## Urine metabolites of mice with a six-strain defined gut community versus germ-free mice

Germ-free male Swiss Webster mice were colonized for four weeks with six human gut strains. Five were Bacteroides thetaiotaomicron, Edwardsiella tarda, Collinsella aerofaciens, Eubacterium rectale and Parabacteroides distasonis. The sixth was Clostridium sporogenes, a reductive amino acid fermenter. Their urine was compared with that of germ-free mice from the same cohort, to identify microbiota-dependent molecules that reach the host's circulation and are excreted.

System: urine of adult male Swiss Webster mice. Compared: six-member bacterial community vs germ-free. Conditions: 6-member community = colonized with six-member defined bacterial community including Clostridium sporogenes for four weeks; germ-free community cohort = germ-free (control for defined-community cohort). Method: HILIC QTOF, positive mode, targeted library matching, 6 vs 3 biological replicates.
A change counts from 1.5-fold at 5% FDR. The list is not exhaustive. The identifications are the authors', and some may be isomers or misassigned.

Of 56 compounds compared, 2 were higher and 6 lower in “6-member community” than in “germ-free community cohort”.

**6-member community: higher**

| name | fold |
| --- | --- |
| 5-Hydroxyindole | 170x |
| Glutamine | 1.8x |

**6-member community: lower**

| compound | fold |
| --- | --- |
| Raffinose | 3.1x |
| Nicotinamide | 1.9x |
| Ophthalmic acid | 1.8x |
| Tricarballylic acid | 1.8x |
| 3-Hydroxyphenylacetic acid | 1.6x |
| Indole-3-acetaldehyde | 1.5x |

The dominant change is a large rise in 5-hydroxyindole, a bacterial product of 5-hydroxytryptophan. The other differences are much smaller, with decreases of roughly 1.5- to 3-fold, including the plant trisaccharide raffinose, which gut bacteria can ferment.